**C2 domain-containing protein (TGGT1_203240), Toxoplasma gondii**

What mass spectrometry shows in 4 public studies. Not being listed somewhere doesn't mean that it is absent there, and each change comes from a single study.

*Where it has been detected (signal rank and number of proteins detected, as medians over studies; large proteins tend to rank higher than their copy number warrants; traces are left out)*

tachyzoites; no. 1000 of 4400 (3 studies, 880 to 1100)
cultured cells; no. 1100 of 2600 (1 study)

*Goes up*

iron depletion (deferoxamine) vs control — Toxoplasma gondii GT1 tachyzoites purified from infected human foreskin fibroblast cultures — 1.6× (n=3)